## Arabidopsis thaliana RPL10AA, Large ribosomal subunit protein uL1z [Q8VZB9]

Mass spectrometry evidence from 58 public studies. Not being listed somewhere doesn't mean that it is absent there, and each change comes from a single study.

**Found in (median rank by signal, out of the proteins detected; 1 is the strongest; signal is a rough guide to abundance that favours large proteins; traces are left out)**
* cultured cells; #160 of 4700 (2 studies, 150 to 160)
* dry seed; #140 of 2800 (1 study)
* whole plant; #190 of 4600 (5 studies, 170 to 870)
* cell suspension culture; #260 of 4800 (1 study)
* seed; #320 of 4600 (2 studies, 170 to 460)
* embryo; #270 of 1900 (1 study)
* rosette; #520 of 3100 (4 studies, 85 to 1200)
* seedling; #600 of 4000 (15 studies, middle half 330 to 1100)
* mature pollen; #690 of 3700 (1 study)
* root; #870 of 5700 (6 studies, 400 to 2100)
* leaf; #650 of 2600 (11 studies, middle half 320 to 920)
* seedling (Arabidopsis thaliana with Actinacidiphila bryophytorum); #720 of 2400 (1 study)
* seedling (Arabidopsis thaliana with Actinacidiphila cocklensis); #760 of 2400 (1 study)
* shoot; #1300 of 4400 (5 studies, 570 to 2300)
* leaf epidermis (Arabidopsis thaliana with Fusarium graminearum); #1900 of 3600 (1 study)
* leaf epidermis; #2000 of 3700 (1 study)

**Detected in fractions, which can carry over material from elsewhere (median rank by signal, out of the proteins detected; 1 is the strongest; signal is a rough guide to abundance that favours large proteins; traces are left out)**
* seed, monosomes; #190 of 6300 (1 study)
* leaf, membranes; #160 of 2600 (1 study)
* inflorescence, nuclei-enriched extract; #300 of 3200 (1 study)
* chloroplasts; #400 of 3700 (1 study)
* root, plasma membrane; #500 of 4800 (1 study)
* cultured cells, clathrin-coated vesicles; #550 of 3400 (1 study)
* seed, polysomes; #1400 of 5300 (1 study)

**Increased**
* 26 h vs 6 h after imbibition [seeds of Arabidopsis thaliana Col-0]: 1.7x (n=3)
* 48 h phosphate resupply vs continued phosphate starvation [shoots of Arabidopsis thaliana seedlings]: 1.7x (n=4)

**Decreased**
* 150 mM NaCl for 2 days vs untreated, in Col-0 [seedlings of Arabidopsis thaliana Col-0]: 2.1x (n=3)
* nitrogen starvation vs control with nitrogen, in atg7 knockout [Arabidopsis thaliana plants]: 1.6x (n=4)

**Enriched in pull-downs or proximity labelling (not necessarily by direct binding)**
* FUL-GFP pull-down vs control anti-GFP IP without FUL-GFP [anti-GFP immunoprecipitates from nuclei of inflorescence meristems of Arabidopsis thaliana 35S:AP1-GR ap1 cal plants]: quantified only in IM FUL-GFP IP (n=2)
* FUL-GFP pull-down vs control anti-GFP IP without FUL-GFP [anti-GFP immunoprecipitates from nuclei of stage 12-16 pistils of Arabidopsis thaliana]: quantified only in Pistil FUL-GFP IP (n=3)
* AP-3β-GFP pull-down vs GFP alone [anti-GFP pull-downs from 7-day-old Arabidopsis thaliana seedlings expressing AP-3β-GFP vs anti-GFP pull-downs from 7-day-old Arabidopsis thaliana seedlings expressing GFP]: quantified only in AP-3β-GFP (n=2)